# SPECC1L, Cytospin-A, Gallus gallus

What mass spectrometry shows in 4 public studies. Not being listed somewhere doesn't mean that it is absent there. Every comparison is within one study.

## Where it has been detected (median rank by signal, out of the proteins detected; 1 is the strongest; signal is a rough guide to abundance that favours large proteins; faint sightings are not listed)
* embryonic fibroblasts	rank 1400 of 2300 (1 study)
* chondrogenic micromass culture	rank 3000 of 5900 (1 study)
* brain	rank 3200 of 6300 (1 study)

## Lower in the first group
* day 6 vs day 1 of chondrogenic culture — chondrogenic micromass cultures from chicken embryonic limb bud chondroprogenitor cells — 2.5× (n=3)

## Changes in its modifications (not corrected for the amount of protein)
* S385 phosphorylation (Q2KN97): 4 h incubation at 37.8 °C vs diapause — chicken embryos (blastoderm) — 1.4× lower (n=3)